**Prefoldin subunit 3 (PF3D7_0718500), Plasmodium falciparum [Q8IBR6]**

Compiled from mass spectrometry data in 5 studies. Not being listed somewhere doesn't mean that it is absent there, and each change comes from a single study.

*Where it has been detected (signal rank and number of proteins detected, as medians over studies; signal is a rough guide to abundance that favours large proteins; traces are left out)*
stage V gametocytes; no. 480 of 2300 (1 study)
cultured cells; no. 650 of 3800 (2 studies, 330 to 980)
asexual blood stage (Plasmodium falciparum with Homo sapiens); no. 1000 of 5900 (1 study)
gametocytes; no. 950 of 4300 (1 study)
cultured cells (Plasmodium falciparum with Homo sapiens); no. 950 of 2500 (1 study)